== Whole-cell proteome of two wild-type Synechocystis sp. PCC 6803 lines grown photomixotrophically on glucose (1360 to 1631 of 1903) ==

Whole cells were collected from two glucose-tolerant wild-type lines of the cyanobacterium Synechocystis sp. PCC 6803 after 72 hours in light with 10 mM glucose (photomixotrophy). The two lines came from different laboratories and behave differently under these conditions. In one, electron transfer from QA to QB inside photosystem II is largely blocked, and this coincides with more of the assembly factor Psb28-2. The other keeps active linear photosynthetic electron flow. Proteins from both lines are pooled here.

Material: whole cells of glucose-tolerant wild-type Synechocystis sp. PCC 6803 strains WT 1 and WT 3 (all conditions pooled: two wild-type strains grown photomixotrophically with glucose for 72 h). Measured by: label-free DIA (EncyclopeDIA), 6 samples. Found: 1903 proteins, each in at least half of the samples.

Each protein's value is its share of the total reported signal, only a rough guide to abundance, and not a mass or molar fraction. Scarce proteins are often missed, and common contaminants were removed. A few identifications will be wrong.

{"gene": "sll1613", "protein": "Uncharacterized protein sll1613", "abundance (ppm)": 17}
{"gene": "slr1201", "protein": "Slr1201 protein", "abundance (ppm)": 17}
{"gene": "slr0818", "protein": "Slr0818 protein", "abundance (ppm)": 17}
{"gene": "cynS", "protein": "Cyanate hydratase", "abundance (ppm)": 17}
{"gene": "slr1861", "protein": "Slr1861 protein", "abundance (ppm)": 17}
{"gene": "slr6014", "protein": "Slr6014 protein", "abundance (ppm)": 17}
{"gene": "lmbP", "protein": "LmbP protein", "abundance (ppm)": 17}
{"gene": "sll0216", "protein": "Sll0216 protein", "abundance (ppm)": 17}
{"gene": "slr1816", "protein": "Slr1816 protein", "abundance (ppm)": 17}
{"gene": "MgdE", "protein": "Monoglucosyldiacylglycerol epimerase", "abundance (ppm)": 17}
{"gene": "slr1338", "protein": "Slr1338 protein", "abundance (ppm)": 17}
{"gene": "slr0569", "protein": "Slr0569 protein", "abundance (ppm)": 17}
{"gene": "sll0827", "protein": "Sll0827 protein", "abundance (ppm)": 17}
{"gene": "slr1464", "protein": "UPF0026 protein slr1464", "abundance (ppm)": 17}
{"gene": "slr2125", "protein": "Slr2125 protein", "abundance (ppm)": 17}
{"gene": "dnaE-N", "protein": "DNA polymerase III subunit alpha", "abundance (ppm)": 17}
{"gene": "slr1378", "protein": "Slr1378 protein", "abundance (ppm)": 17}
{"gene": "slr2105", "protein": "Slr2105 protein", "abundance (ppm)": 17}
{"gene": "slr1122", "protein": "Slr1122 protein", "abundance (ppm)": 17}
{"gene": "sll1527", "protein": "Sll1527 protein", "abundance (ppm)": 17}
{"gene": "slr2084", "protein": "Slr2084 protein", "abundance (ppm)": 17}
{"gene": "prfC", "protein": "Peptide chain release factor 3", "abundance (ppm)": 17}
{"gene": "slr1472", "protein": "Slr1472 protein", "abundance (ppm)": 17}
{"gene": "sll1623", "protein": "ABC transporter", "abundance (ppm)": 17}
{"gene": "era", "protein": "GTPase Era", "abundance (ppm)": 17}
{"gene": "sll8004", "protein": "Sll8004 protein", "abundance (ppm)": 17}
{"gene": "glcE", "protein": "Glycolate oxidase subunit GlcE", "abundance (ppm)": 17}
{"gene": "lim17", "protein": "beta-fructofuranosidase", "abundance (ppm)": 17}
{"gene": "sll1459", "protein": "Putative 5'-nucleotidase alr3139", "abundance (ppm)": 17}
{"gene": "slr1677", "protein": "Slr1677 protein", "abundance (ppm)": 17}
{"gene": "slr1116", "protein": "Slr1116 protein", "abundance (ppm)": 17}
{"gene": "slr0112", "protein": "Slr0112 protein", "abundance (ppm)": 16}
{"gene": "slr7011", "protein": "CRISPR-associated protein Csc3", "abundance (ppm)": 16}
{"gene": "narB", "protein": "Nitrate reductase", "abundance (ppm)": 16}
{"gene": "sll0005", "protein": "Uncharacterized protein sll0005", "abundance (ppm)": 16}
{"gene": "ssr1951", "protein": "Ssr1951 protein", "abundance (ppm)": 16}
{"gene": "sll0867", "protein": "Sll0867 protein", "abundance (ppm)": 16}
{"gene": "sll1647", "protein": "Sll1647 protein", "abundance (ppm)": 16}
{"gene": "slr1039", "protein": "Slr1039 protein", "abundance (ppm)": 16}
{"gene": "corA", "protein": "Magnesium transport protein CorA", "abundance (ppm)": 16}
{"gene": "slr0328", "protein": "Putative low molecular weight protein-tyrosine-phosphatase slr0328", "abundance (ppm)": 16}
{"gene": "slr0591", "protein": "Ribonucleoside-diphosphate reductase subunit beta", "abundance (ppm)": 16}
{"gene": "bicA", "protein": "Bicarbonate transporter BicA", "abundance (ppm)": 16}
{"gene": "menD", "protein": "2-succinyl-5-enolpyruvyl-6-hydroxy-3-cyclohexene-1-carboxylate synthase", "abundance (ppm)": 16}
{"gene": "sll1584", "protein": "Sll1584 protein", "abundance (ppm)": 16}
{"gene": "slr1397", "protein": "Slr1397 protein", "abundance (ppm)": 16}
{"gene": "sll1563", "protein": "Sll1563 protein", "abundance (ppm)": 16}
{"gene": "sll8001", "protein": "Sll8001 protein", "abundance (ppm)": 16}
{"gene": "ssl0353", "protein": "Ssl0353 protein", "abundance (ppm)": 16}
{"gene": "sll1366", "protein": "Helicase of the snf2/rad54 family", "abundance (ppm)": 15}
{"gene": "sll1475", "protein": "histidine kinase", "abundance (ppm)": 15}
{"gene": "slr1939", "protein": "Slr1939 protein", "abundance (ppm)": 15}
{"gene": "sll0740", "protein": "Sll0740 protein", "abundance (ppm)": 15}
{"gene": "natA", "protein": "Conserved component of ABC transporter for natural amino acids", "abundance (ppm)": 15}
{"gene": "slr0146", "protein": "Slr0146 protein", "abundance (ppm)": 15}
{"gene": "slr0007", "protein": "Slr0007 protein", "abundance (ppm)": 15}
{"gene": "slr0358", "protein": "Slr0358 protein", "abundance (ppm)": 15}
{"gene": "yefA", "protein": "GDP-mannose 4,6-dehydratase", "abundance (ppm)": 15}
{"gene": "slr1856", "protein": "Anti-sigma factor antagonist", "abundance (ppm)": 15}
{"gene": "tyrA", "protein": "Prephenate dehydrogenase", "abundance (ppm)": 15}
{"gene": "rpmI", "protein": "Large ribosomal subunit protein bL35", "abundance (ppm)": 15}
{"gene": "sll1174", "protein": "Sll1174 protein", "abundance (ppm)": 15}
{"gene": "fabG", "protein": "3-ketoacyl-acyl carrier protein reductase", "abundance (ppm)": 15}
{"gene": "slr0885", "protein": "Slr0885 protein", "abundance (ppm)": 15}
{"gene": "sll0066", "protein": "Sll0066 protein", "abundance (ppm)": 15}
{"gene": "sll0071", "protein": "Sll0071 protein", "abundance (ppm)": 15}
{"gene": "slr1603", "protein": "Slr1603 protein", "abundance (ppm)": 15}
{"gene": "dfa4", "protein": "Putative diflavin flavoprotein A 4", "abundance (ppm)": 15}
{"gene": "prfB", "protein": "Peptide chain release factor 2", "abundance (ppm)": 15}
{"gene": "spkC", "protein": "Serine/threonine-protein kinase C", "abundance (ppm)": 15}
{"gene": "slr1927", "protein": "Slr1927 protein", "abundance (ppm)": 15}
{"gene": "slr0697", "protein": "Slr0697 protein", "abundance (ppm)": 15}
{"gene": "sll1862", "protein": "Sll1862 protein", "abundance (ppm)": 15}
{"gene": "slr0458", "protein": "Slr0458 protein", "abundance (ppm)": 15}
{"gene": "rsmE", "protein": "Ribosomal RNA small subunit methyltransferase E", "abundance (ppm)": 15}
{"gene": "slr5058", "protein": "Slr5058 protein", "abundance (ppm)": 15}
{"gene": "icsA", "protein": "LPS glycosyltransferase IcsA", "abundance (ppm)": 14}
{"gene": "sigC", "protein": "Probable RNA polymerase sigma-C factor", "abundance (ppm)": 14}
{"gene": "ssl0788", "protein": "Ssl0788 protein", "abundance (ppm)": 14}
{"gene": "sll1062", "protein": "Sll1062 protein", "abundance (ppm)": 14}
{"gene": "slr1100", "protein": "Slr1100 protein", "abundance (ppm)": 14}
{"gene": "sll1971", "protein": "Sll1971 protein", "abundance (ppm)": 14}
{"gene": "slr1566", "protein": "Slr1566 protein", "abundance (ppm)": 14}
{"gene": "ssl6023", "protein": "Ssl6023 protein", "abundance (ppm)": 14}
{"gene": "pfkA2", "protein": "ATP-dependent 6-phosphofructokinase 2", "abundance (ppm)": 14}
{"gene": "slr1101", "protein": "Universal stress protein Slr1101", "abundance (ppm)": 14}
{"gene": "cbbZp", "protein": "Phosphoglycolate phosphatase", "abundance (ppm)": 14}
{"gene": "murA", "protein": "UDP-N-acetylglucosamine 1-carboxyvinyltransferase", "abundance (ppm)": 14}
{"gene": "slr0354", "protein": "ABC transporter", "abundance (ppm)": 14}
{"gene": "sll1355", "protein": "Sll1355 protein", "abundance (ppm)": 14}
{"gene": "sll1193", "protein": "Sll1193 protein", "abundance (ppm)": 14}
{"gene": "sll0154", "protein": "Putative gluconeogenesis factor", "abundance (ppm)": 14}
{"gene": "slr0913", "protein": "Slr0913 protein", "abundance (ppm)": 14}
{"gene": "ssl0294", "protein": "UPF0426 protein ssl0294", "abundance (ppm)": 14}
{"gene": "slr1270", "protein": "Slr1270 protein", "abundance (ppm)": 14}
{"gene": "slr0914", "protein": "Slr0914 protein", "abundance (ppm)": 14}
{"gene": "lepB2", "protein": "Probable signal peptidase I-2", "abundance (ppm)": 14}
{"gene": "slr2099", "protein": "histidine kinase", "abundance (ppm)": 14}
{"gene": "slr1421", "protein": "Slr1421 protein", "abundance (ppm)": 14}
{"gene": "rnhA", "protein": "Ribonuclease HI", "abundance (ppm)": 14}
{"gene": "trmJ", "protein": "tRNA (cytidine/uridine-2'-O-)-methyltransferase TrmJ", "abundance (ppm)": 13}
{"gene": "slr0565", "protein": "Slr0565 protein", "abundance (ppm)": 13}
{"gene": "sll0094", "protein": "histidine kinase", "abundance (ppm)": 13}
{"gene": "stpA", "protein": "Glucosylglycerol-phosphate phosphatase", "abundance (ppm)": 13}
{"gene": "slr0882", "protein": "Slr0882 protein", "abundance (ppm)": 13}
{"gene": "slr1739", "protein": "Photosystem II reaction center Psb28 protein", "abundance (ppm)": 13}
{"gene": "slr6049", "protein": "Slr6049 protein", "abundance (ppm)": 13}
{"gene": "slr0384", "protein": "Slr0384 protein", "abundance (ppm)": 13}
{"gene": "sll0625", "protein": "Sll0625 protein", "abundance (ppm)": 13}
{"gene": "sll0085", "protein": "Sll0085 protein", "abundance (ppm)": 13}
{"gene": "ribD", "protein": "Riboflavin biosynthesis protein RibD", "abundance (ppm)": 13}
{"gene": "slr1207", "protein": "Slr1207 protein", "abundance (ppm)": 13}
{"gene": "slr0291", "protein": "Slr0291 protein", "abundance (ppm)": 13}
{"gene": "slr2053", "protein": "Slr2053 protein", "abundance (ppm)": 13}
{"gene": "slr0727", "protein": "Slr0727 protein", "abundance (ppm)": 13}
{"gene": "slr0454", "protein": "Cation or drug efflux system protein", "abundance (ppm)": 13}
{"gene": "slr1977", "protein": "Slr1977 protein", "abundance (ppm)": 13}
{"gene": "sasA", "protein": "Adaptive-response sensory kinase SasA", "abundance (ppm)": 13}
{"gene": "smc", "protein": "Chromosome partition protein Smc", "abundance (ppm)": 13}
{"gene": "slr2100", "protein": "Regulatory components of sensory transduction system", "abundance (ppm)": 13}
{"gene": "slr1071", "protein": "Slr1071 protein", "abundance (ppm)": 13}
{"gene": "dacA", "protein": "Diadenylate cyclase", "abundance (ppm)": 12}
{"gene": "slr1206", "protein": "Slr1206 protein", "abundance (ppm)": 12}
{"gene": "coaE", "protein": "Dephospho-CoA kinase", "abundance (ppm)": 12}
{"gene": "sll1064", "protein": "Sll1064 protein", "abundance (ppm)": 12}
{"gene": "deoC", "protein": "Deoxyribose-phosphate aldolase", "abundance (ppm)": 12}
{"gene": "purE", "protein": "N5-carboxyaminoimidazole ribonucleotide mutase", "abundance (ppm)": 12}
{"gene": "ssl3549", "protein": "Ssl3549 protein", "abundance (ppm)": 12}
{"gene": "tsaD", "protein": "tRNA N6-adenosine threonylcarbamoyltransferase", "abundance (ppm)": 12}
{"gene": "sll1911", "protein": "Sll1911 protein", "abundance (ppm)": 12}
{"gene": "mtnP", "protein": "S-methyl-5'-thioadenosine phosphorylase", "abundance (ppm)": 12}
{"gene": "sll1036", "protein": "Sll1036 protein", "abundance (ppm)": 12}
{"gene": "sll1381", "protein": "Sll1381 protein", "abundance (ppm)": 12}
{"gene": "slr0545", "protein": "Auxin-induced protein", "abundance (ppm)": 12}
{"gene": "slr1085", "protein": "Slr1085 protein", "abundance (ppm)": 12}
{"gene": "slr0397", "protein": "Slr0397 protein", "abundance (ppm)": 12}
{"gene": "ama", "protein": "N-acyl-L-amino acid amidohydrolase", "abundance (ppm)": 12}
{"gene": "ssr1562", "protein": "Ssr1562 protein", "abundance (ppm)": 12}
{"gene": "sll0508", "protein": "Sll0508 protein", "abundance (ppm)": 12}
{"gene": "slr1203", "protein": "Slr1203 protein", "abundance (ppm)": 12}
{"gene": "slr0580", "protein": "Slr0580 protein", "abundance (ppm)": 12}
{"gene": "spoIID", "protein": "Sporulation protein SpoIID", "abundance (ppm)": 12}
{"gene": "slr2000", "protein": "Slr2000 protein", "abundance (ppm)": 12}
{"gene": "sll1253", "protein": "A-adding tRNA nucleotidyltransferase", "abundance (ppm)": 12}
{"gene": "sll1723", "protein": "Sll1723 protein", "abundance (ppm)": 11}
{"gene": "sll1020", "protein": "Sll1020 protein", "abundance (ppm)": 11}
{"gene": "truB", "protein": "tRNA pseudouridine synthase B", "abundance (ppm)": 11}
{"gene": "slr1167", "protein": "Uncharacterized oxidoreductase slr1167", "abundance (ppm)": 11}
{"gene": "slr2059", "protein": "Ferredoxin", "abundance (ppm)": 11}
{"gene": "sll0100", "protein": "Probable hydrolase sll0100", "abundance (ppm)": 11}
{"gene": "ssr1765", "protein": "UPF0150 protein ssr1765", "abundance (ppm)": 11}
{"gene": "slr1149", "protein": "ABC transporter", "abundance (ppm)": 11}
{"gene": "sll5048", "protein": "Sll5048 protein", "abundance (ppm)": 11}
{"gene": "hisH", "protein": "Imidazole glycerol phosphate synthase subunit HisH", "abundance (ppm)": 11}
{"gene": "slr1315", "protein": "Slr1315 protein", "abundance (ppm)": 11}
{"gene": "slr8016", "protein": "Plasmid partitioning protein", "abundance (ppm)": 11}
{"gene": "sll0072", "protein": "Sll0072 protein", "abundance (ppm)": 11}
{"gene": "sll5079", "protein": "Sll5079 protein", "abundance (ppm)": 11}
{"gene": "slr0613", "protein": "Slr0613 protein", "abundance (ppm)": 11}
{"gene": "secE", "protein": "Protein translocase subunit SecE", "abundance (ppm)": 11}
{"gene": "slr1748", "protein": "Slr1748 protein", "abundance (ppm)": 11}
{"gene": "slr0267", "protein": "Ribosome biogenesis GTPase A", "abundance (ppm)": 11}
{"gene": "ccmN", "protein": "Carboxysome assembly protein CcmN", "abundance (ppm)": 11}
{"gene": "ccmO", "protein": "Carboxysome assembly protein CcmO", "abundance (ppm)": 11}
{"gene": "sll1455", "protein": "Sll1455 protein", "abundance (ppm)": 11}
{"gene": "sll1025", "protein": "Sll1025 protein", "abundance (ppm)": 11}
{"gene": "sll1424", "protein": "Sll1424 protein", "abundance (ppm)": 11}
{"gene": "slr0238", "protein": "Slr0238 protein", "abundance (ppm)": 11}
{"gene": "arsA", "protein": "Arsenical resistance operon repressor", "abundance (ppm)": 11}
{"gene": "sps", "protein": "sucrose-phosphate synthase", "abundance (ppm)": 10}
{"gene": "sll1072", "protein": "Sll1072 protein", "abundance (ppm)": 10}
{"gene": "sll1063", "protein": "Sll1063 protein", "abundance (ppm)": 10}
{"gene": "slr1814", "protein": "Slr1814 protein", "abundance (ppm)": 10}
{"gene": "sll1995", "protein": "Sll1995 protein", "abundance (ppm)": 10}
{"gene": "hemJ", "protein": "Protoporphyrinogen IX oxidase", "abundance (ppm)": 10}
{"gene": "slr0865", "protein": "Slr0865 protein", "abundance (ppm)": 10}
{"gene": "slr0771", "protein": "Slr0771 protein", "abundance (ppm)": 10}
{"gene": "slr0325", "protein": "Slr0325 protein", "abundance (ppm)": 10}
{"gene": "sll0175", "protein": "Putative ORF1", "abundance (ppm)": 10}
{"gene": "sll1446", "protein": "Sll1446 protein", "abundance (ppm)": 10}
{"gene": "chlB", "protein": "Light-independent protochlorophyllide reductase subunit B", "abundance (ppm)": 10}
{"gene": "slr1235", "protein": "Slr1235 protein", "abundance (ppm)": 10}
{"gene": "pacS", "protein": "Probable copper-transporting ATPase PacS", "abundance (ppm)": 10}
{"gene": "spkF", "protein": "Serine/threonine-protein kinase F", "abundance (ppm)": 10}
{"gene": "ssl0787", "protein": "Ssl0787 protein", "abundance (ppm)": 9.9}
{"gene": "sll0260", "protein": "UPF0053 protein sll0260", "abundance (ppm)": 9.9}
{"gene": "slr8015", "protein": "ParA family plasmid partitioning protein", "abundance (ppm)": 9.8}
{"gene": "ssr0692", "protein": "Ssr0692 protein", "abundance (ppm)": 9.8}
{"gene": "slr0287", "protein": "Slr0287 protein", "abundance (ppm)": 9.8}
{"gene": "sll0441", "protein": "Sll0441 protein", "abundance (ppm)": 9.7}
{"gene": "slr1094", "protein": "Slr1094 protein", "abundance (ppm)": 9.7}
{"gene": "slr0634", "protein": "Slr0634 protein", "abundance (ppm)": 9.7}
{"gene": "nplT", "protein": "Neopullulanase", "abundance (ppm)": 9.6}
{"gene": "ddpX", "protein": "D-alanyl-D-alanine dipeptidase", "abundance (ppm)": 9.6}
{"gene": "miaA", "protein": "tRNA dimethylallyltransferase", "abundance (ppm)": 9.5}
{"gene": "slr0459", "protein": "Slr0459 protein", "abundance (ppm)": 9.5}
{"gene": "sll7066", "protein": "CRISPR type III-associated protein domain-containing protein", "abundance (ppm)": 9.5}
{"gene": "sll0833", "protein": "OppC in a binding protein-dependent transport system", "abundance (ppm)": 9.5}
{"gene": "slr0001", "protein": "Slr0001 protein", "abundance (ppm)": 9.4}
{"gene": "slr0416", "protein": "Slr0416 protein", "abundance (ppm)": 9.4}
{"gene": "sll1870", "protein": "ABC transporter", "abundance (ppm)": 9.4}
{"gene": "slr1644", "protein": "Slr1644 protein", "abundance (ppm)": 9.3}
{"gene": "gmhA", "protein": "Phosphoheptose isomerase", "abundance (ppm)": 9.3}
{"gene": "sll0749", "protein": "Sll0749 protein", "abundance (ppm)": 9.3}
{"gene": "slr1400", "protein": "histidine kinase", "abundance (ppm)": 9.3}
{"gene": "sll2009", "protein": "Processing protease", "abundance (ppm)": 9.3}
{"gene": "gdhA", "protein": "NADP-specific glutamate dehydrogenase", "abundance (ppm)": 9.3}
{"gene": "slr0964", "protein": "Uncharacterized protein slr0964", "abundance (ppm)": 9.2}
{"gene": "slr1431", "protein": "Slr1431 protein", "abundance (ppm)": 9.1}
{"gene": "sll5080", "protein": "Non-heme chloroperoxidase", "abundance (ppm)": 9}
{"gene": "slr0207", "protein": "gluconokinase", "abundance (ppm)": 9}
{"gene": "sll1708", "protein": "NarL subfamily", "abundance (ppm)": 9}
{"gene": "ccsA", "protein": "Cytochrome c biogenesis protein CcsA", "abundance (ppm)": 9}
{"gene": "sll0283", "protein": "Sll0283 protein", "abundance (ppm)": 9}
{"gene": "sll1618", "protein": "Sll1618 protein", "abundance (ppm)": 9}
{"gene": "rimP", "protein": "Ribosome maturation factor RimP", "abundance (ppm)": 9}
{"gene": "sll0905", "protein": "Nucleoside triphosphate pyrophosphatase", "abundance (ppm)": 9}
{"gene": "nlpD", "protein": "Lipoprotein NlpD", "abundance (ppm)": 8.9}
{"gene": "slr1162", "protein": "Slr1162 protein", "abundance (ppm)": 8.9}
{"gene": "sll0267", "protein": "Sll0267 protein", "abundance (ppm)": 8.9}
{"gene": "sll1138", "protein": "Sll1138 protein", "abundance (ppm)": 8.9}
{"gene": "slr1724", "protein": "Slr1724 protein", "abundance (ppm)": 8.8}
{"gene": "sll0242", "protein": "Sll0242 protein", "abundance (ppm)": 8.8}
{"gene": "rfbW", "protein": "Mannosyl transferase", "abundance (ppm)": 8.8}
{"gene": "mnmE", "protein": "tRNA modification GTPase MnmE", "abundance (ppm)": 8.8}
{"gene": "sll1330", "protein": "OmpR subfamily", "abundance (ppm)": 8.7}
{"gene": "hypB", "protein": "Hydrogenase maturation factor HypB", "abundance (ppm)": 8.6}
{"gene": "sll1552", "protein": "Sll1552 protein", "abundance (ppm)": 8.6}
{"gene": "pstA", "protein": "Phosphate transport system permease protein PstA", "abundance (ppm)": 8.6}
{"gene": "sll7065", "protein": "CRISPR type III-associated protein domain-containing protein", "abundance (ppm)": 8.5}
{"gene": "slr0197", "protein": "phospholipase D", "abundance (ppm)": 8.5}
{"gene": "slr0535", "protein": "Serine proteinase", "abundance (ppm)": 8.4}
{"gene": "todF", "protein": "2-hydroxy-6-oxohepta-2,4-dienoate hydrolase", "abundance (ppm)": 8.4}
{"gene": "slr1951", "protein": "Slr1951 protein", "abundance (ppm)": 8.4}
{"gene": "sll0294", "protein": "Sll0294 protein", "abundance (ppm)": 8.4}
{"gene": "sll0514", "protein": "Uncharacterized protein sll0514", "abundance (ppm)": 8.3}
{"gene": "miaB", "protein": "tRNA-2-methylthio-N(6)-dimethylallyladenosine synthase", "abundance (ppm)": 8.3}
{"gene": "sll0766", "protein": "UPF0758 protein sll0766", "abundance (ppm)": 8.3}
{"gene": "sll0176", "protein": "Sll0176 protein", "abundance (ppm)": 8.3}
{"gene": "slr0748", "protein": "Slr0748 protein", "abundance (ppm)": 8.3}
{"gene": "rsmI", "protein": "Ribosomal RNA small subunit methyltransferase I", "abundance (ppm)": 8.2}
{"gene": "slr1628", "protein": "Slr1628 protein", "abundance (ppm)": 8.2}
{"gene": "slr0236", "protein": "Slr0236 protein", "abundance (ppm)": 8.2}
{"gene": "ribF", "protein": "Bifunctional riboflavin kinase/FMN adenylyltransferase", "abundance (ppm)": 8.2}
{"gene": "sll1005", "protein": "Regulatory protein for beta-lactamase", "abundance (ppm)": 8.1}
{"gene": "aroH", "protein": "chorismate mutase", "abundance (ppm)": 8.1}
{"gene": "pma1", "protein": "Cation-transporting ATPase pma1", "abundance (ppm)": 8}
{"gene": "sll1699", "protein": "Extracellular solute-binding protein", "abundance (ppm)": 8}
{"gene": "slr1419", "protein": "Uncharacterized SufE-like protein slr1419", "abundance (ppm)": 7.9}
{"gene": "slr1384", "protein": "Slr1384 protein", "abundance (ppm)": 7.8}
{"gene": "sll7063", "protein": "CRISPR type III-associated protein domain-containing protein", "abundance (ppm)": 7.8}
{"gene": "ssl0483", "protein": "Ssl0483 protein", "abundance (ppm)": 7.8}
{"gene": "sll1358", "protein": "Sll1358 protein", "abundance (ppm)": 7.8}
{"gene": "sll1601", "protein": "Sll1601 protein", "abundance (ppm)": 7.7}
{"gene": "slr0445", "protein": "Slr0445 protein", "abundance (ppm)": 7.7}
{"gene": "slr0023", "protein": "Slr0023 protein", "abundance (ppm)": 7.7}
{"gene": "sll1573", "protein": "Sll1573 protein", "abundance (ppm)": 7.7}
{"gene": "sll6054", "protein": "Sll6054 protein", "abundance (ppm)": 7.7}
{"gene": "slr0341", "protein": "Slr0341 protein", "abundance (ppm)": 7.7}
{"gene": "slr1773", "protein": "Slr1773 protein", "abundance (ppm)": 7.7}
{"gene": "sll1092", "protein": "Sll1092 protein", "abundance (ppm)": 7.6}
{"gene": "rsgA", "protein": "Small ribosomal subunit biogenesis GTPase RsgA", "abundance (ppm)": 7.6}
{"gene": "slr2122", "protein": "Slr2122 protein", "abundance (ppm)": 7.6}
{"gene": "slr1420", "protein": "D-ribulose kinase", "abundance (ppm)": 7.6}
{"gene": "lytR", "protein": "Membrane bound protein LytR", "abundance (ppm)": 7.6}
{"gene": "slr6040", "protein": "Two-component response regulator", "abundance (ppm)": 7.6}
{"gene": "dfrA", "protein": "Putative dihydroflavonol 4-reductase", "abundance (ppm)": 7.5}
{"gene": "sll1879", "protein": "Ycf55-like protein", "abundance (ppm)": 7.4}
{"gene": "msrA2", "protein": "Peptide methionine sulfoxide reductase MsrA 2", "abundance (ppm)": 7.3}
{"gene": "slr0592", "protein": "Slr0592 protein", "abundance (ppm)": 7.3}
{"gene": "slr1340", "protein": "Slr1340 protein", "abundance (ppm)": 7.3}
{"gene": "sll0040", "protein": "Sll0040 protein", "abundance (ppm)": 7.3}